# Protein abundance in quadriceps of sedentary male mice sampled at ZT4 (1 to 483 of 5315)

Quadriceps muscle was collected from young male mice housed without a running wheel and sampled at ZT4, four hours into the light period, when mice usually rest. The quadriceps is a large thigh muscle made mostly of fast, glycolytic fibres. It serves as the sedentary baseline in a study of how voluntary wheel running and time of day shape the muscle proteome.

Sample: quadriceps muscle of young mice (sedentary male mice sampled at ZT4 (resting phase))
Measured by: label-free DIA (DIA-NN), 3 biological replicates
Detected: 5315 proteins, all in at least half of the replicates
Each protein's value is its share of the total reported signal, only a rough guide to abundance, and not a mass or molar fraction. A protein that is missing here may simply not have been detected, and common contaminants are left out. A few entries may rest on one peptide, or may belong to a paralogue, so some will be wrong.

| gene name | accession | amount (ppm) |
| --- | --- | --- |
| Acta1 | P68134 | 59000 |
| Myh4 | Q5SX39 | 46000 |
| Ckm | P07310 | 38000 |
| Myl1 | P05977 | 33000 |
| Gapdhrt | S4R1W1 | 29000 |
| Aldoa | P05064 | 29000 |
| Mylpf | F6ULR7 | 20000 |
| Atp2a1 | Q8R429 | 17000 |
| Tpm2 | P58774 | 16000 |
| Eno3 | P21550 | 15000 |
| Gapdhrt2 | A0A1D5RLD8 | 15000 |
| Myh7 | Q91Z83 | 14000 |
| Ldha | P06151 | 14000 |
| Tpm1 | Q8BSH3 | 14000 |
| Pgam2 | O70250 | 14000 |
| Tnnt3 | Q9QZ47 | 13000 |
| Ak1 | Q9R0Y5 | 9500 |
| Casq1 | O09165 | 9400 |
| Hbbt1 | A8DUL0 | 9300 |
| Actn3 | O88990 | 8700 |
| Tnni2 | P13412 | 8400 |
| Pygm | Q9WUB3 | 8300 |
| Myh2 | G3UW82 | 8000 |
| Tpi1 | P17751 | 8000 |
| Pkm | P52480 | 7900 |
| Mybpc2 | Q5XKE0 | 7300 |
| Alb | P07724 | 7100 |
| Mb | P04247 | 6800 |
| Q8BPF4 | Q8BPF4 | 6700 |
| Pgm1 | A2CEK3 | 6300 |
| Myh9 | Q8VDD5 | 6000 |
| Slc25a4 | P48962 | 5900 |
| Myh1 | B2RWX0 | 5800 |
| Ldb3 | E9PYJ9 | 5600 |
| Tnnc2 | P20801 | 5500 |
| Atp5f1b | P56480 | 5200 |
| Myh8 | P13542 | 5200 |
| Pgk1 | P09411 | 5200 |
| Atp5f1a | D3Z6F5 | 4600 |
| Pvalb | P32848 | 4600 |
| Eno2 | P17183 | 4600 |
| Neb | A0A571BF58 | 4400 |
| Mdh2 | P08249 | 4400 |
| Myom2 | Q14BI5 | 3800 |
| Ttn | A0A5K1VVQ9 | 3500 |
| Ca3 | P16015 | 3400 |
| Hbb-bs | E9Q223 | 3200 |
| Mtco2 | P00405 | 3100 |
| Eef1a2 | P62631 | 3000 |
| Pfkm | P47857 | 3000 |
| Myom1 | Q62234 | 2900 |
| Myh3 | P13541 | 2900 |
| H2ax | P27661 | 2900 |
| H2bc3 | Q64475 | 2900 |
| Atp2a3 | B1ATS5 | 2800 |
| Cycs | P62897 | 2800 |
| Gapdh | S4R1W8 | 2800 |
| Vdac1 | Q60932 | 2800 |
| Ckmt2 | Q6P8J7 | 2700 |
| Srl | Q7TQ48 | 2600 |
| Gpi | P06745 | 2600 |
| Mdh1 | P14152 | 2500 |
| H2ac20/Hist2h2aa1 | Q64523 | 2500 |
| Q61667 | Q61667 | 2500 |
| Rtn2 | Q6IM74 | 2200 |
| Acad8 | Q9D7B6 | 2200 |
| Cs | Q9CZU6 | 2100 |
| Plec | Q9QXS1 | 2100 |
| Aco2 | Q99KI0 | 2100 |
| Hspa8 | Q3TZJ3 | 2000 |
| Yars1 | A2A7S7 | 2000 |
| Sod1 | P08228 | 2000 |
| Ndufa13 | Q9ERS2 | 2000 |
| Ryr1 | E9PZQ0 | 2000 |
| Park7 | Q99LX0 | 1900 |
| Actn2 | Q8K3Q4 | 1800 |
| Vcp | Q01853 | 1800 |
| Pdlim5 | Q8CI51 | 1800 |
| Gpd1 | E0CXN5 | 1800 |
| Atp5po | Q9DB20 | 1700 |
| Ndufa4 | Q62425 | 1700 |
| Cox7a1 | P56392 | 1600 |
| Myoz1 | Q9JK37 | 1600 |
| Pdlim7 | Q3TJD7 | 1600 |
| H4c1 | P62806 | 1600 |
| Vim | P20152 | 1500 |
| Cox6b1 | P56391 | 1500 |
| H3c1/H3c2 | P68433 | 1400 |
| Nme1 | P15532 | 1400 |
| Lgals1 | P16045 | 1400 |
| Actc1 | Q3UIJ3 | 1400 |
| Fabp3 | P11404 | 1400 |
| Slc25a3 | Q8VEM8 | 1400 |
| Cox4i1 | P19783 | 1400 |
| Ywhae | P62259 | 1400 |
| Slc25a11 | Q9CR62 | 1400 |
| Obscn | A2AAJ9 | 1300 |
| Idh3a | Q9D6R2 | 1300 |
| Cryab | P23927 | 1300 |
| Mybpc1 | Q6P6L5 | 1300 |
| Uqcrh | P99028 | 1300 |
| Des | P31001 | 1200 |
| Mtatp8 | P03930 | 1200 |
| Cox5a | P12787 | 1200 |
| Actb | Q3UAA9 | 1200 |
| Myl3 | P09542 | 1200 |
| Nme1nme2 | E9PZF0 | 1100 |
| Got2 | P05202 | 1100 |
| Atp5pd | Q9DCX2 | 1100 |
| Anxa2 | P07356 | 1100 |
| Dlat | Q8BMF4 | 1100 |
| Uqcrc2 | Q9DB77 | 1100 |
| Atp5f1e | P56382 | 1100 |
| Ldhb | P16125 | 1000 |
| Hspb6 | Q5EBG6 | 1000 |
| Uqcr10 | Q8R1I1 | 1000 |
| Hspa5 | P20029 | 990 |
| Akr1b1 | P45376 | 980 |
| Pebp1 | P70296 | 960 |
| Gstm2 | P15626 | 960 |
| Eno1 | P17182 | 940 |
| Ampd1 | Q3V1D3 | 930 |
| Uqcrc1 | Q9CZ13 | 920 |
| Cox6c | Q9CPQ1 | 920 |
| Dbi | P31786 | 900 |
| Gstm5 | P48774 | 890 |
| Cox5b | P19536 | 890 |
| Idh3g | P70404 | 890 |
| Etfa | Q99LC5 | 870 |
| Atp5pb | Q9CQQ7 | 850 |
| Prdx1 | P35700 | 850 |
| Gstp1 | P19157 | 830 |
| Pdha1 | P35486 | 820 |
| Etfb | Q9DCW4 | 820 |
| Atp5me | Q06185 | 810 |
| Klhl41 | A2AUC9 | 800 |
| Prdx4 | O08807 | 790 |
| Cox6a2 | P43023 | 790 |
| Atp5pf | P97450 | 780 |
| Ywhag | P61982 | 780 |
| Mybph | P70402 | 780 |
| Tuba4a | P68368 | 770 |
| Uqcrfs1 | Q9CR68 | 760 |
| Hsp90ab1 | P11499 | 750 |
| Fhl1 | A2AEX8 | 740 |
| Ndufa8 | Q9DCJ5 | 720 |
| Atp5mf | P56135 | 720 |
| Atp5f1d | Q9D3D9 | 720 |
| F3 | A0A0G2JGS5 | 720 |
| Agl | F8VPN4 | 710 |
| Myot | Q9JIF9 | 700 |
| Tubb4a | Q9D6F9 | 700 |
| Dld | O08749 | 690 |
| Capza2 | P47754 | 680 |
| Ugp2 | Q91ZJ5 | 680 |
| Nipsnap2 | Q7TMG8 | 680 |
| Ndrg2 | Q9QYG0 | 680 |
| Bin1 | Q6P1B9 | 670 |
| Slc25a12 | Q8BH59 | 670 |
| Vdac3 | Q60931 | 670 |
| Pdhb | Q9D051 | 660 |
| Tln2 | A0A1L1SQ51 | 660 |
| Fh | P97807 | 660 |
| Smyd1 | P97443 | 660 |
| Tmem38a | Q3TMP8 | 650 |
| Dars1 | Q922B2 | 650 |
| Cyc1 | Q9D0M3 | 640 |
| Tubb6 | Q922F4 | 640 |
| Anxa6 | P14824 | 640 |
| Hspb1 | P14602 | 640 |
| Uqcrb | Q9D855 | 640 |
| Sar1a | Q99JZ4 | 630 |
| Adss1 | P28650 | 630 |
| Acadl | A0A0R4J083 | 630 |
| Hrc | G5E8J6 | 630 |
| Myoz3 | Q8R4E4 | 630 |
| Cand2 | Q6ZQ73 | 620 |
| Apobec2 | Q9WV35 | 620 |
| Clip1 | F8WIA1 | 610 |
| Sucla2 | Q9Z2I9 | 610 |
| Serpina1e | Q00898 | 610 |
| Ppia | P17742 | 600 |
| Prdx3 | P20108 | 600 |
| Samm50 | Q8BGH2 | 590 |
| Tuba8 | Q9JJZ2 | 590 |
| Sptan1 | P16546 | 580 |
| Suclg1 | Q9WUM5 | 580 |
| Vdac2 | G3UX26 | 570 |
| Serpina1d | Q00897 | 570 |
| Acot13 | Q9CQR4 | 560 |
| Dlst | Q9D2G2 | 550 |
| Nudc | O35685 | 550 |
| Idh3b | Q91VA7 | 550 |
| Rtn4 | Q99P72 | 540 |
| Cfl2 | P45591 | 530 |
| Idh2 | P54071 | 530 |
| Acsl1 | P41216 | 530 |
| Atp5f1c | A2AKU9 | 520 |
| Mmab | Q9D273 | 520 |
| Fabp4 | P04117 | 520 |
| Acaa2 | Q8BWT1 | 510 |
| Asph | Q9EQ62 | 510 |
| Atp5mj | P56379 | 500 |
| Ndufs7 | Q9DC70 | 500 |
| Col4a2 | P08122 | 500 |
| Dcn | P28654 | 490 |
| Atp5mk | Q78IK2 | 490 |
| Ndufs2 | Q91WD5 | 490 |
| Sod2 | P09671 | 480 |
| Eci1 | P42125 | 480 |
| Tmod1 | P49813 | 470 |
| Flnc | Q8VHX6 | 470 |
| Hadha | Q8BMS1 | 470 |
| Hadh | Q61425 | 470 |
| Ndufv1 | Q91YT0 | 460 |
| Myl2 | P51667 | 460 |
| Ndufs1 | Q91VD9 | 450 |
| Sdha | Q8K2B3 | 450 |
| Ndufa6 | Q9CQZ5 | 450 |
| Atp5mg | Q9CPQ8 | 440 |
| H1-4 | P43274 | 430 |
| Ndufs3 | Q9DCT2 | 430 |
| Uqcrq | Q9CQ69 | 420 |
| Ogdh | Q60597 | 420 |
| Tf | Q921I1 | 420 |
| Capn2 | O08529 | 410 |
| Cisd1 | Q91WS0 | 410 |
| Eef2 | P58252 | 410 |
| Ndufab1 | Q9CR21 | 410 |
| Hadhb | Q99JY0 | 410 |
| Tcap | O70548 | 410 |
| Pdlim3 | A0A1B0GSX6 | 400 |
| Prdx5 | P99029 | 400 |
| Hnrnpl | G5E924 | 400 |
| Fkbp1a | P26883 | 400 |
| Gys1 | Q9Z1E4 | 400 |
| Chmp6 | P0C0A3 | 400 |
| Calm1/Calm2/Calm3 | P0DP26 | 400 |
| Ndufv2 | Q9D6J6 | 390 |
| Sdhb | Q9CQA3 | 390 |
| Prdx2 | Q61171 | 390 |
| Capzb | P47757 | 390 |
| Ndufb9 | Q9CQJ8 | 390 |
| Gstm1 | P10649 | 380 |
| Ndufa10 | Q99LC3 | 380 |
| Col18a1 | P39061 | 380 |
| Mpi | Q924M7 | 380 |
| Gamt | O35969 | 380 |
| Akr1b10 | G5E895 | 380 |
| Tmod4 | Q9JLH8 | 380 |
| Mpz | A0A5F8MPM4 | 380 |
| Hint1 | P70349 | 370 |
| Ndufa9 | Q9DC69 | 370 |
| Ndufa12 | Q7TMF3 | 370 |
| Eif3g | Q9Z1D1 | 360 |
| Ndufb10 | Q9DCS9 | 360 |
| Actn1 | A1BN54 | 360 |
| St13 | Q99L47 | 360 |
| Cox7b | P56393 | 350 |
| Lrpprc | Q6PB66 | 350 |
| Serpinb6 | Q60854 | 350 |
| Ndufb4 | Q9CQC7 | 340 |
| Mif | P34884 | 340 |
| Mug1 | P28665 | 340 |
| Gnpda1 | O88958 | 340 |
| Trim72 | Q1XH17 | 330 |
| Ncl | P09405 | 330 |
| Col6a3 | E9PWQ3 | 330 |
| Acadvl | P50544 | 330 |
| Apoa4 | P06728 | 330 |
| Acat1 | Q8QZT1 | 330 |
| Immt | Q8CAQ8 | 330 |
| Macrod1 | Q922B1 | 320 |
| Ndufs5 | Q99LY9 | 320 |
| Skic3 | F8VPK0 | 320 |
| Ndufs6 | P52503 | 320 |
| Mpc2 | Q9D023 | 320 |
| Taco1 | Q8K0Z7 | 310 |
| Naca | P70670 | 310 |
| Synpo2 | Q91YE8 | 310 |
| Hspd1 | P63038 | 310 |
| Atp1a2 | Q6PIE5 | 310 |
| Cox7c | P17665 | 310 |
| Tubb5 | P99024 | 310 |
| Hsp90b1 | P08113 | 310 |
| Got1 | P05201 | 300 |
| Cpt1b | Q924X2 | 300 |
| P4hb | P09103 | 300 |
| Txn | P10639 | 300 |
| Eif5a | P63242 | 300 |
| Blmh | Q8R016 | 290 |
| Rplp1 | P47955 | 290 |
| Tufm | Q8BFR5 | 290 |
| Ube2n | P61089 | 290 |
| Gyg1 | V9GX26 | 280 |
| Tecr | Q9CY27 | 280 |
| Hspe1 | Q64433 | 280 |
| Col6a1 | Q04857 | 280 |
| Hip1 | Q8VD75 | 280 |
| Trim55 | G3X8Y1 | 280 |
| Coq9 | Q8K1Z0 | 280 |
| Gbe1 | Q9D6Y9 | 270 |
| Lum | P51885 | 270 |
| Eif4a1 | P60843 | 270 |
| Cox7a2 | P48771 | 270 |
| Gatd3 | Q9D172 | 260 |
| Arhgdia | Q99PT1 | 260 |
| Dmac1 | Q9CQ00 | 260 |
| Pef1 | Q8BFY6 | 260 |
| Rab10 | P61027 | 260 |
| Jph1 | Q9ET80 | 250 |
| Sar1b | Q9CQC9 | 250 |
| Denr | Q9CQJ6 | 250 |
| Vapb | Q9QY76 | 250 |
| Prelp | Q9JK53 | 250 |
| Mylk2 | Q8VCR8 | 250 |
| Ndufa5 | Q9CPP6 | 250 |
| Sdhc | Q9CZB0 | 250 |
| Hk2 | O08528 | 250 |
| Fxr1 | Q61584 | 240 |
| Hhatl | Q9D1G3 | 240 |
| Poldip2 | Q91VA6 | 240 |
| Hspa4 | Q3U2G2 | 240 |
| Phkb | Q7TSH2 | 240 |
| Sh3bgr | Q9WUZ7 | 240 |
| Camk2a | F8WIS9 | 240 |
| Adsl | P54822 | 230 |
| Sdhd | Q9CXV1 | 230 |
| Pfn1 | P62962 | 230 |
| Hspa9 | P38647 | 230 |
| Gpd2 | Q64521 | 230 |
| Ahnak | E9Q616 | 220 |
| Uba1 | Q02053 | 220 |
| Cacna2d1 | O08532 | 220 |
| Ctsd | P18242 | 220 |
| Pfn2 | Q9JJV2 | 220 |
| Mthfd1 | Q922D8 | 220 |
| Prr33 | A0A571BD03 | 220 |
| Ndufb8 | Q9D6J5 | 220 |
| Dpt | Q9QZZ6 | 210 |
| Fmod | P50608 | 210 |
| Nsfl1c | Q9CZ44 | 210 |
| Serpina3k | A0A0R4J0I1 | 210 |
| Pdap1 | Q3UHX2 | 210 |
| Pacsin3 | Q99JB8 | 210 |
| Ndufb11 | O09111 | 210 |
| Trip10 | Q8CJ53 | 210 |
| Dhrs7c | Q8CHS7 | 200 |
| Ube2l3 | P68037 | 200 |
| Dync1h1 | Q9JHU4 | 200 |
| Jph2 | Q9ET78 | 200 |
| Eef1g | Q9D8N0 | 200 |
| Adh5 | P28474 | 200 |
| Col6a2 | Q02788 | 200 |
| Decr1 | Q9CQ62 | 190 |
| Acadm | P45952 | 190 |
| Arih2 | Q9Z1K6 | 190 |
| Phkg1 | P07934 | 190 |
| Ncln | Q8VCM8 | 190 |
| Aldh6a1 | Q9EQ20 | 190 |
| Prdx6 | Q6GT24 | 190 |
| Prep | Q9QUR6 | 190 |
| Msn | P26041 | 190 |
| Spr | Q91XH5 | 190 |
| Aup1 | P70295 | 180 |
| Cav1 | P49817 | 180 |
| Ca1 | P13634 | 180 |
| Mapk12 | O08911 | 180 |
| Ndufv3 | Q8BK30 | 180 |
| Ppih | Q4G0C5 | 180 |
| Dusp3 | Q9D7X3 | 180 |
| Phb2 | O35129 | 180 |
| S100a6 | P14069 | 180 |
| Phka1 | P18826 | 180 |
| Ndufb2 | Q9CPU2 | 180 |
| Chchd3 | Q9CRB9 | 180 |
| Ppp2r1a | Q76MZ3 | 180 |
| Acyp2 | P56375 | 180 |
| Mtch2 | Q791V5 | 180 |
| Nutf2 | P61971 | 180 |
| Ahcy | P50247 | 180 |
| Apoa1 | Q00623 | 170 |
| Wdr1 | O88342 | 170 |
| Hspb2 | Q99PR8 | 170 |
| Ces1d | Q8VCT4 | 170 |
| Ndufa2 | Q9CQ75 | 170 |
| Phb1 | P67778 | 170 |
| Fhl3 | Q9R059 | 170 |
| Chpt1 | Q8C025 | 170 |
| Plcd1 | Q8R3B1 | 170 |
| Trap1 | Q9CQN1 | 170 |
| Tpt1 | P63028 | 170 |
| Rps16 | P14131 | 170 |
| Rab6a | P35279 | 170 |
| Tubb4b | P68372 | 170 |
| Tuba1b | P05213 | 170 |
| Serpina1b | Q3KQQ4 | 170 |
| Mix23 | Q8R3Q6 | 170 |
| Ndufb1 | P0DN34 | 170 |
| Nid2 | O88322 | 170 |
| Slmap | Q3URD3 | 170 |
| Atl2 | Q6PA06 | 170 |
| Afg2a | Q3UMC0 | 170 |
| Ddx17 | Q501J6 | 170 |
| Cacna1s | A0A8I4RSM0 | 170 |
| Cacnb1 | A2A542 | 170 |
| Echs1 | Q8BH95 | 160 |
| Anxa11 | P97384 | 160 |
| Col1a1 | P11087 | 160 |
| Prkcq | Q02111 | 160 |
| Rplp2 | P99027 | 160 |
| H1-0 | P10922 | 160 |
| Cavin1 | O54724 | 160 |
| Slc12a2 | P55012 | 160 |
| Pdhx | Q8BKZ9 | 160 |
| Gpt2 | Q8BGT5 | 160 |
| Rras2 | P62071 | 160 |
| Cpt2 | P52825 | 160 |
| Crat | P47934 | 160 |
| Sgca | P82350 | 160 |
| Gm20547 | B8JJN0 | 160 |
| Ddx39b | Q9Z1N5 | 160 |
| Ywhaz | P63101 | 160 |
| Ppp1ca | P62137 | 160 |
| Csnk1a1 | Q8BK63 | 160 |
| Camk2b | Q5SVJ0 | 160 |
| Gdi2 | Q61598 | 160 |
| Acads | Q07417 | 160 |
| Vcl | Q64727 | 160 |
| Cr1l | Q64735 | 150 |
| Sorbs3 | Q9R1Z8 | 150 |
| Mpc1 | P63030 | 150 |
| Rab12 | P35283 | 150 |
| Fbn1 | Q61554 | 150 |
| Ndufb6 | Q3UIU2 | 150 |
| Cndp2 | Q9D1A2 | 150 |
| Ogn | Q62000 | 150 |
| Ndufb3 | Q9CQZ6 | 150 |
| Mbp | A0A411P8U6 | 150 |
| Apoo | Q3KNM9 | 150 |
| Hmgb1 | P63158 | 150 |
| Padi2 | Q08642 | 150 |
| Trdn | E9Q9K5 | 150 |
| Fkbp3 | Q62446 | 140 |
| Nck1 | Q99M51 | 140 |
| Oxct1 | Q9D0K2 | 140 |
| Coq8a | Q60936 | 140 |
| Tpm3 | P21107 | 140 |
| Sptb | Q3UGX2 | 140 |
| Rps20 | P60867 | 140 |
| Rplp0 | P14869 | 140 |
| Ndufa11 | Q9D8B4 | 140 |
| Rpl23a | P62751 | 140 |
| Fitm1 | Q91V79 | 140 |
| Cmbl | Q8R1G2 | 140 |
| Mtnd5 | P03921 | 140 |
| Bgn | P28653 | 140 |
| Ogt | Q8CGY8 | 140 |
| Me1 | P06801 | 140 |
| Agpat2 | Q8K3K7 | 140 |
| H1-2 | P15864 | 140 |
| Smpx | Q9DC77 | 140 |
| Rpl29 | P47915 | 140 |
| Qdpr | Q8BVI4 | 140 |
| Tcp1 | P11983 | 140 |
| Rars1 | Q9D0I9 | 140 |
| Serpina1a | P07758 | 140 |
| Cd36 | Q08857 | 130 |
| Ran | P62827 | 130 |
| Arl6ip5 | Q8R5J9 | 130 |
| Prkaca | P05132 | 130 |
| Jsrp1 | Q3MI48 | 130 |
| Banf1 | O54962 | 130 |
| Auh | Q9JLZ3 | 130 |
| Cul2 | Q9D4H8 | 130 |
| Nid1 | P10493 | 130 |
| Carnmt1 | Q80UY1 | 130 |
| Reep5 | G3X8R0 | 130 |
| Col1a2 | Q01149 | 130 |
| Cdh13 | Q9WTR5 | 130 |
| Pcmt1 | P23506 | 130 |
| Ndufs4 | Q9CXZ1 | 130 |
| Glrx | Q9QUH0 | 130 |

The most abundant proteins are sarcomere components such as skeletal actin, fast myosin Myh4 and myosin light chains, along with creatine kinase and glycolytic enzymes (aldolase, beta-enolase, lactate dehydrogenase A, phosphoglycerate mutase 2). This fits a fast-twitch muscle. Haemoglobin and albumin come from blood in the tissue.